Synergin gamma (SYNRG), Chlorocebus sabaeus

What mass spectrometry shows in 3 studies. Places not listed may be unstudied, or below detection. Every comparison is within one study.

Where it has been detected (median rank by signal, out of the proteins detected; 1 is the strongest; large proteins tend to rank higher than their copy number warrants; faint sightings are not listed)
  Vero E6 cells	#2500 of 5100 (2 studies, 1500 to 3500)
  Vero E6 cells (Chlorocebus sabaeus with Severe acute respiratory syndrome coronavirus 2)	#3100 of 5200 (2 studies, 2400 to 3900)
  COS-7 cells	#5500 of 7900 (1 study)